== PA4583 – 3'-phosphate/5'-hydroxy nucleic acid ligase in Pseudomonas aeruginosa ==

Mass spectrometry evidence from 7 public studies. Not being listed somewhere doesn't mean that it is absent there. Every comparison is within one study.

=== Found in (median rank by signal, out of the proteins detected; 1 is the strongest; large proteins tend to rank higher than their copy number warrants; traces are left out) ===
• cultured cells (Pseudomonas aeruginosa with Pseudomonas phage phiKZ)	#1500 of 3000 (2 studies)
• cultured cells (Pseudomonas aeruginosa with Pseudomonas phage WCHPA-P1)	#1700 of 3400 (1 study)
• cultured cells	#2100 of 3800 (5 studies, 1500 to 2900)

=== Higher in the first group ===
• Juk-expressing vs Juk-lacking cells, both infected with phiKZ for 5 min — Pseudomonas aeruginosa cells grown in culture — 1.4-fold (n=3)

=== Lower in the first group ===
• 10 µM D3 vs DMSO — Pseudomonas aeruginosa PAO1 cells — 1.5-fold (n=4)